Chlorocebus sabaeus Purine rich element binding protein B (PURB)

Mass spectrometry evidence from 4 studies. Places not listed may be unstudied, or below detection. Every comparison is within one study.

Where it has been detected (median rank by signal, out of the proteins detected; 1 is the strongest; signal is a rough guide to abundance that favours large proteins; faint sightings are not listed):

- Vero E6 cells: rank 1700 of 5100 (2 studies, 1100 to 2300)
- Vero E6 cells (Chlorocebus sabaeus with Severe acute respiratory syndrome coronavirus 2): rank 2000 of 4400 (3 studies, 960 to 2600)
- COS-7 cells: rank 3100 of 7900 (1 study)